**Serine/arginine-rich splicing factor 10 (SRSF10), Homo sapiens [O75494] (entries 1 to 291 of 873)**

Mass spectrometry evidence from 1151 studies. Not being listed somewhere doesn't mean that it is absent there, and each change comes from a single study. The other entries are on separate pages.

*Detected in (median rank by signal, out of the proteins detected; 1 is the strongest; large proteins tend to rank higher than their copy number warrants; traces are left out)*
  Flp-In T-REx 293 cells  no. 180 of 8300 (1 study)
  diffuse intrinsic pontine glioma cells  no. 100 of 2600 (1 study)
  VL-17A cells  no. 320 of 6100 (1 study)
  colon cancer cells  no. 350 of 6100 (1 study)
  medulloblastoma tumor  no. 450 of 8300 (1 study)
  Flp-In 293 cells  no. 470 of 7700 (1 study)
  brain organoids (Homo sapiens with Oropouche virus)  no. 460 of 5200 (1 study)
  kidney organoids  no. 390 of 3800 (2 studies, 320 to 460)
  MAST109 cells  no. 600 of 8700 (1 study)
  SEM cells  no. 590 of 8100 (1 study)
  Mast97 cells  no. 610 of 8700 (1 study)
  H1792 cells  no. 360 of 2900 (1 study)
  SK-MEL-239 cells  no. 460 of 4700 (1 study)
  NCI-H1650 cells  no. 390 of 3300 (1 study)
  cortical plate  no. 340 of 2600 (1 study)
  iPSC-derived podocytes  no. 400 of 3400 (1 study)
  MD55A3 cells  no. 610 of 7700 (1 study)
  LUHMES cells  no. 480 of 4700 (2 studies, 460 to 510)
  NT2 cells  no. 550 of 6100 (2 studies, 370 to 740)
  HSC-6 cells  no. 400 of 3200 (1 study)
  NBL-S cells  no. 450 of 3900 (1 study)
  SCaBER cells  no. 560 of 5400 (1 study)
  stem cell-derived cerebral organoids  no. 570 of 5600 (1 study)
  KCNR cells  no. 720 of 8700 (1 study)
  HMC3 cells  no. 700 of 8100 (2 studies, 670 to 730)
  ventricular zone  no. 400 of 2600 (1 study)
  medulloblastoma  no. 690 of 7700 (2 studies, 440 to 940)
  HEL cells  no. 590 of 5500 (1 study)
  NLF cells  no. 480 of 3600 (1 study)
  striatum  no. 230 of 840 (1 study)
  LPS141 cells  no. 660 of 6600 (1 study)
  cultured cancer cells  no. 750 of 8300 (1 study)
  SK-MEL-2 cells  no. 670 of 6600 (1 study)
  ChiPS4 cells  no. 520 of 3900 (1 study)
  patient-derived glioblastoma cells  no. 540 of 4100 (1 study)
  CD4+ T cells  no. 740 of 7700 (3 studies, 430 to 2600)
  MEG-01 cells  no. 730 of 7300 (2 studies, 720 to 740)
  H1975 cells  no. 470 of 3000 (1 study)
  TIG-3 cells  no. 710 of 6700 (1 study)
  OPM-2 cells  no. 780 of 8100 (1 study)
  adipose-derived stem cells  no. 480 of 3100 (1 study)
  T-ALL cells  no. 600 of 4800 (2 studies, 210 to 990)
  cerebellar cortex  no. 240 of 790 (1 study)
  NCI-H660 cells  no. 860 of 9500 (1 study)
  BLM cells  no. 780 of 7700 (1 study)
  spleen  no. 510 of 3200 (1 study)
  LP-1 cells  no. 820 of 8100 (1 study)
  mobilized peripheral blood CD34+ cells  no. 830 of 8300 (1 study)
  A375R cells  no. 700 of 5600 (1 study)
  jejunal enteroids  no. 770 of 6700 (1 study)
  RCC4 cells  no. 750 of 6300 (1 study)
  OV231 cells  no. 810 of 7200 (1 study)
  lateral ganglionic eminence  no. 260 of 770 (1 study)
  pancreatic neuroendocrine neoplasm  no. 800 of 7000 (1 study)
  monocytes  no. 520 of 3000 (3 studies, 440 to 1500)
  OVCAR-3 cells  no. 820 of 7300 (3 studies, 580 to 1100)
  tumor pericytes  no. 720 of 5600 (1 study)
  dorsal subventricular zone  no. 270 of 770 (1 study)
  lung adenocarcinoma cells  no. 730 of 5600 (3 studies, 720 to 1400)
  SK-MEL-147 cells  no. 880 of 8000 (1 study)
  colorectal cancer organoids  no. 780 of 6200 (3 studies, 420 to 2100)
  leukemic stem/progenitor cells  no. 880 of 7800 (1 study)
  iPSC-derived cardiac cells  no. 820 of 6800 (1 study)
  cerebellar white matter  no. 300 of 890 (1 study)
  BT-474 cells  no. 780 of 6100 (3 studies, 410 to 2900)
  induced pluripotent stem cells  no. 850 of 7200 (19 studies, middle half 650 to 1400)
  SCC-25 cells  no. 580 of 3300 (1 study)
  liver sinusoidal endothelial cells  no. 840 of 6800 (1 study)
  AML cells  no. 800 of 6000 (3 studies, 680 to 840)
  medial ganglionic eminence  no. 290 of 760 (1 study)
  neural progenitor cells  no. 730 of 4700 (4 studies, 320 to 2000)
  TT cells  no. 950 of 8100 (1 study)
  T-REx-293 cells  no. 900 of 7100 (2 studies, 620 to 1200)
  T cells  no. 660 of 3900 (4 studies, 560 to 1100)
  MOLM-13 cells  no. 820 of 5800 (3 studies, 240 to 1100)
  aortic smooth muscle cells  no. 780 of 5300 (1 study)
  acute myeloid leukemia cells  no. 710 of 4300 (1 study)
  AMO-1 cells  no. 680 of 3900 (2 studies, 610 to 750)
  Huh7 xenograft tumor (Homo sapiens with Mus musculus)  no. 720 of 4400 (1 study)
  neural retina  no. 310 of 810 (1 study)
  oral squamous cell carcinoma  no. 740 of 4600 (1 study)
  thymus  no. 600 of 3100 (1 study)
  SK-N-SH cells  no. 630 of 3300 (1 study)
  Burkitt lymphoma tumor  no. 770 of 4900 (1 study)
  HEL92.1.7 cells  no. 860 of 5800 (1 study)
  SK-N-BE(2)-C cells  no. 770 of 4700 (1 study)
  Ramos cells  no. 760 of 4500 (5 studies, 620 to 1400)
  skeletal muscle organoids  no. 340 of 920 (1 study)
  HEK293 cells  no. 880 of 5900 (48 studies, middle half 580 to 1400)
  MFM223 and MDA-MB-231 cells  no. 960 of 6900 (1 study)
  ERα-CALUX cells  no. 800 of 4700 (1 study)
  1411H cells  no. 530 of 2100 (1 study)
  proximal tubular epithelial cells  no. 920 of 6400 (1 study)
  RPMI-8226 cells  no. 810 of 4900 (3 studies, 720 to 1500)
  cerebral organoids  no. 910 of 6100 (7 studies, 320 to 3000)
  HEK293T cells (Homo sapiens with Severe acute respiratory syndrome coronavirus 2)  no. 840 of 5200 (1 study)
  EBC-1 cells  no. 820 of 5000 (2 studies, 400 to 1200)
  enteroids  no. 930 of 6300 (1 study)
  H4 cells  no. 840 of 5100 (1 study)
  glioma stem cells  no. 1100 of 8500 (2 studies, 580 to 1600)
  iPSC-derived neurons  no. 960 of 6800 (6 studies, 360 to 1900)
  H1299 cells  no. 1000 of 7300 (3 studies, 830 to 2500)
  memory T cells  no. 880 of 5500 (1 study)
  JSQ-3 cells  no. 670 of 3300 (1 study)
  EA.hy926 cells  no. 1100 of 7900 (2 studies, 1000 to 1100)
  HEK293T cells (Homo sapiens with Human immunodeficiency virus 1)  no. 360 of 890 (1 study)
  THP-1 cells (Homo sapiens with Semliki Forest virus)  no. 840 of 4900 (1 study)
  cardiac organoids  no. 870 of 5200 (2 studies, 580 to 1200)
  H460 cells  no. 830 of 4800 (2 studies, 360 to 1300)
  KYSE-270 cells  no. 1100 of 8300 (1 study)
  JHOC-5 cells  no. 1000 of 6900 (2 studies, 610 to 1400)
  Jurkat cells  no. 960 of 6300 (16 studies, middle half 560 to 1500)
  HD-MB03 cells  no. 790 of 4300 (2 studies, 710 to 880)
  iPSC-derived cardiomyocytes  no. 930 of 6000 (7 studies, 280 to 2600)
  BE(2)-C cells  no. 890 of 5400 (2 studies, 530 to 1200)
  MelJuSo cells  no. 860 of 5000 (2 studies, 560 to 1200)
  stem cell-derived islets  no. 830 of 4700 (1 study)
  circulating osteoprogenitor cells  no. 650 of 2900 (1 study)
  MM.1S cells  no. 920 of 5600 (8 studies, middle half 690 to 1300)
  HepAD38 cells  no. 810 of 4400 (1 study)
  articular chondrocytes  no. 1000 of 7200 (1 study)
  HEK293T cells  no. 900 of 5300 (41 studies, middle half 560 to 1300)
  RD cells  no. 1100 of 7700 (2 studies, 860 to 1300)
  OMM2.3 cells  no. 710 of 3300 (1 study)
  HEK293 Flp-In cells  no. 1100 of 8400 (1 study)
  PEO1 cells  no. 990 of 6300 (1 study)
  PeTa cells  no. 750 of 3700 (1 study)
  H9 embryonic stem cells  no. 840 of 4600 (1 study)
  iPS cells  no. 770 of 3800 (4 studies, 730 to 820)
  Huh7 cells (Homo sapiens with Dengue virus)  no. 530 of 1800 (1 study)
  hESC-derived organoids  no. 1100 of 7200 (1 study)
  HEK293T cells (Homo sapiens with Human immunodeficiency virus 2)  no. 380 of 890 (1 study)
  Merkel cell carcinoma xenograft tumor (Homo sapiens with Mus musculus)  no. 1300 of 11000 (1 study)
  bone marrow  no. 780 of 3800 (2 studies, 520 to 1000)
  A431 cells  no. 1000 of 6200 (4 studies, 690 to 1700)
  SQ20B cells  no. 730 of 3200 (1 study)
  MOLT-4 cells  no. 960 of 5600 (2 studies, 860 to 1100)
  endothelial colony forming cells  no. 1200 of 8300 (1 study)
  embryoid bodies  no. 1100 of 7200 (1 study)
  BT40 cells  no. 890 of 4600 (1 study)
  umbilical cord blood  no. 610 of 2200 (1 study)
  subplate  no. 380 of 830 (1 study)
  fibroblasts (Homo sapiens with Human betaherpesvirus 5)  no. 1100 of 6900 (1 study)
  SD-1 cells  no. 1000 of 5700 (1 study)
  SH-SY5Y cells  no. 1100 of 7100 (15 studies, middle half 770 to 1300)
  OVCAR-8 cells  no. 1000 of 6000 (3 studies, 750 to 2800)
  DU145 cells  no. 1000 of 6200 (2 studies, 500 to 1600)
  MV4-11 cells  no. 1100 of 6300 (6 studies, 840 to 1700)
  intermediate monocytes  no. 850 of 4100 (1 study)
  bile duct  no. 910 of 4600 (1 study)
  BeWo b30 cells  no. 850 of 4000 (1 study)
  jejunal mucosa  no. 1100 of 6400 (1 study)
  RH36 cells  no. 880 of 4300 (1 study)
  OCI-AML2 cells  no. 980 of 5200 (2 studies, 740 to 1200)
  hematopoietic stem cells  no. 800 of 3500 (1 study)
  A549 cells (Homo sapiens with Influenza A virus)  no. 1100 of 7100 (4 studies, 1000 to 1300)
  PL-21 cells  no. 1000 of 5700 (1 study)
  SU.86.86 cells  no. 1200 of 7900 (1 study)
  brain endothelial cells  no. 1300 of 8500 (1 study)
  peripheral blood AML blasts  no. 1000 of 5500 (1 study)
  SK-N-BE(2) cells (Homo sapiens with Human alphaherpesvirus 3)  no. 1000 of 5600 (1 study)
  SK-N-SH cells (Homo sapiens with West Nile virus)  no. 780 of 3200 (1 study)
  bone marrow mesenchymal progenitor cells  no. 810 of 3500 (1 study)
  DLD-1 cells  no. 900 of 4200 (8 studies, middle half 830 to 1300)
  A2780 cells  no. 1100 of 6100 (4 studies, 880 to 1200)
  ACH-3P cells  no. 710 of 2600 (1 study)
  WaGa cells (Homo sapiens with Merkel cell polyomavirus)  no. 900 of 4200 (1 study)
  HepG2 cells  no. 1100 of 5800 (21 studies, middle half 820 to 1500)
  NCI-H2030 cells  no. 1100 of 5600 (2 studies, 890 to 1200)
  iPSC-derived cardiomyocyte differentiation culture  no. 930 of 4400 (1 study)
  cortical neurons  no. 650 of 2200 (1 study)
  MM6 cells  no. 1100 of 5900 (1 study)
  BT-549 cells  no. 1100 of 5900 (4 studies, 520 to 2700)
  kidney endothelial cells  no. 1300 of 8500 (1 study)
  H441 cells  no. 1200 of 7600 (3 studies, 790 to 1400)
  iPSC-derived endothelial cells  no. 1200 of 6700 (1 study)
  choroid plexus organoids  no. 1100 of 6300 (1 study)
  U937 cells  no. 1000 of 5400 (6 studies, 470 to 1800)
  PSN1 cells  no. 1400 of 8900 (1 study)
  brainstem organoids  no. 790 of 3000 (1 study)
  KG-1a cells  no. 1100 of 6000 (1 study)
  astrocytes (Homo sapiens with Human immunodeficiency virus 1 with Severe acute respiratory syndrome coronavirus 2)  no. 1100 of 5600 (1 study)
  pancreatic stellate cells  no. 940 of 4200 (1 study)
  prostate cancer cells  no. 1200 of 7100 (3 studies, 890 to 1300)
  SK-N-SH cells (Homo sapiens with Japanese encephalitis virus)  no. 810 of 3200 (1 study)
  H1944 cells  no. 740 of 2700 (1 study)
  lentoid bodies  no. 1300 of 8700 (1 study)
  EOL-1 cells  no. 1100 of 5900 (1 study)
  thyroid  no. 640 of 1900 (1 study)
  HK-2 cells  no. 990 of 4600 (2 studies, 850 to 1100)
  OCI-AML3 cells  no. 960 of 4300 (3 studies, 600 to 1200)
  aortic endothelial cells  no. 1400 of 8600 (1 study)
  HSMM-C3 cells  no. 940 of 4100 (1 study)
  cardiac microtissue  no. 840 of 3300 (1 study)
  pluripotent stem cell-derived neurons  no. 930 of 4100 (1 study)
  PLB-985 cells  no. 1100 of 5900 (1 study)
  LGG275 astrocytoma cells  no. 1100 of 5300 (1 study)
  A375 cells  no. 1100 of 5800 (13 studies, middle half 670 to 1500)
  spinal cord  no. 420 of 820 (1 study)
  DAOY cells  no. 1100 of 5900 (2 studies, 970 to 1300)
  LS174T cells  no. 1000 of 4700 (2 studies, 600 to 1400)
  SW620 cells  no. 1100 of 5000 (6 studies, 710 to 3000)
  hTERT RPE-1 cells  no. 1300 of 7100 (3 studies, 1200 to 4200)
  Huh7 cells (Homo sapiens with Zika virus)  no. 630 of 1800 (1 study)
  pancreas  no. 1000 of 4500 (5 studies, 560 to 2400)
  BEAS-2B cells  no. 1100 of 5100 (2 studies, 920 to 1200)
  SF188 cells  no. 790 of 2800 (1 study)
  HUVEC-CS cells  no. 1200 of 5900 (1 study)
  COR-L24 cells  no. 1400 of 8500 (1 study)
  lung endothelial cells  no. 1400 of 8500 (1 study)
  UM-UC-3 cells  no. 970 of 4100 (2 studies, 390 to 1600)
  HT-29 cells  no. 1300 of 7100 (6 studies, 230 to 2700)
  N/TERT-1 keratinocytes  no. 1300 of 6900 (1 study)
  cardiac endothelial cells  no. 1400 of 8400 (1 study)
  SKM-1 cells  no. 1200 of 6000 (1 study)
  Purkinje cells  no. 900 of 3400 (1 study)
  SK-BR-3 cells  no. 1000 of 4500 (2 studies, 810 to 1300)
  Expi293F cells  no. 900 of 3400 (1 study)
  CHME3 cells  no. 950 of 3800 (1 study)
  gastric cancer cell lines  no. 1300 of 7500 (1 study)
  naive T cells  no. 1100 of 5400 (1 study)
  SiHa cells (Homo sapiens with Human papillomavirus type 16)  no. 980 of 3900 (1 study)
  MKL-1 cells (Homo sapiens with Merkel cell polyomavirus)  no. 980 of 3900 (1 study)
  colon organoids  no. 1100 of 4800 (2 studies)
  K562 cells  no. 1200 of 6000 (20 studies, middle half 640 to 1600)
  IGROV1 cells  no. 1100 of 5200 (1 study)
  liver endothelial cells  no. 1400 of 8400 (1 study)
  astrocytes (Homo sapiens with Severe acute respiratory syndrome coronavirus 2)  no. 1200 of 5600 (1 study)
  THP-1 macrophages  no. 1100 of 4900 (7 studies, 760 to 2000)
  jejunal enterocytes  no. 1200 of 6200 (1 study)
  MCF10A cells  no. 1200 of 5600 (9 studies, middle half 1100 to 1700)
  22Rv1 cells  no. 1100 of 5100 (9 studies, middle half 760 to 1600)
  A549 cells (Homo sapiens with Human adenovirus C serotype 5)  no. 1200 of 5600 (1 study)
  Huh7 cells  no. 1400 of 7000 (12 studies, middle half 830 to 2700)
  HMy2.C1R cells  no. 1400 of 7700 (1 study)
  intestine  no. 790 of 2400 (2 studies, 570 to 1000)
  hepatic stellate cells  no. 1300 of 6400 (1 study)
  VCaP cells  no. 1300 of 6300 (2 studies, 1200 to 1400)
  microglia  no. 1400 of 7200 (1 study)
  SW1463 cells  no. 1500 of 8600 (1 study)
  peripheral blood leukemia cells  no. 1200 of 5600 (3 studies, 970 to 1400)
  ES-2 cells  no. 1100 of 4800 (1 study)
  blood outgrowth endothelial cells  no. 1500 of 8300 (1 study)
  OE33 cells  no. 1100 of 4600 (2 studies, 800 to 1400)
  epidermal keratinocytes  no. 890 of 2900 (3 studies, 870 to 1600)
  Huh7 cells (Homo sapiens with Poliovirus)  no. 690 of 1800 (1 study)
  MIA PaCa-2 cells  no. 1200 of 5100 (11 studies, middle half 940 to 1500)
  HCT116 cells  no. 1300 of 5800 (27 studies, middle half 1000 to 1900)
  trophectoderm-like cells  no. 1500 of 8600 (1 study)
  HMEC-1 cells  no. 960 of 3300 (1 study)
  PNT1A cells  no. 1200 of 5300 (1 study)
  CD34+ hematopoietic stem/progenitor cells  no. 1400 of 7000 (1 study)
  ML-2 cells  no. 1300 of 5800 (1 study)
  intestinal epithelial cell monolayers  no. 1200 of 5500 (1 study)
  NCI-H1975 cells  no. 1200 of 5500 (2 studies, 740 to 1700)
  UT-7 cells  no. 1300 of 5900 (1 study)
  RS4;11 cells  no. 1300 of 5800 (1 study)
  OCI-AML5 cells  no. 1300 of 5900 (1 study)
  SIG-M5 cells  no. 1300 of 5800 (1 study)
  colorectal adenoma  no. 1200 of 5200 (2 studies)
  U-87 MG cells  no. 1200 of 5200 (4 studies, 920 to 1600)
  HL-60 cells  no. 1300 of 5500 (4 studies, 710 to 1600)
  liver metastasis  no. 1400 of 7000 (1 study)
  Kasumi-1 cells  no. 1200 of 5200 (2 studies, 1100 to 1400)
  Capan-2 cells  no. 1200 of 4900 (1 study)
  HPAF-II cells  no. 1200 of 4900 (1 study)
  THP-1 cells  no. 1200 of 4800 (16 studies, middle half 910 to 1800)
  adrenal gland  no. 1400 of 6300 (3 studies, 730 to 2400)
  HCT-15 cells  no. 1300 of 5900 (2 studies, 860 to 1800)
  cortical organoids  no. 1200 of 4800 (5 studies, 530 to 2000)
  chorionic villus  no. 450 of 680 (1 study)
  HPNE cells  no. 1200 of 4900 (1 study)
  intestinal organoid monolayers (Homo sapiens with microbial community)  no. 1400 of 6300 (1 study)
  SCC61 cells  no. 990 of 3300 (1 study)
  KG-1 cells  no. 1300 of 6000 (1 study)
  pheochromocytoma cells  no. 1000 of 3600 (1 study)
  pluripotent stem cells  no. 1300 of 5600 (1 study)
  DKFZ-BT40 cells  no. 1300 of 5600 (1 study)
  A549 cells (Homo sapiens with Influenza B virus)  no. 1300 of 5300 (1 study)
  T47D cells  no. 1100 of 4200 (6 studies, 620 to 1600)
  SET-2 cells  no. 1300 of 5900 (1 study)
  CD34+ bone marrow cells  no. 1100 of 4100 (1 study)
  pancreatic islets  no. 1300 of 5800 (2 studies, 1100 to 1600)
  iPSC-derived retinal pigment epithelium  no. 1500 of 7600 (1 study)
  induced regulatory T cells  no. 1000 of 3500 (1 study)
  embryonic stem cells  no. 1500 of 7100 (6 studies, 520 to 3400)
  iPSC-derived cardioids  no. 1200 of 4600 (1 study)
  HUVEC  no. 1400 of 6500 (5 studies, 950 to 3600)
  HAP1 cells  no. 1500 of 7000 (10 studies, middle half 920 to 2700)
  MDA-MB-436 cells  no. 720 of 1600 (1 study)
  urothelial tumoroids  no. 1100 of 3800 (1 study)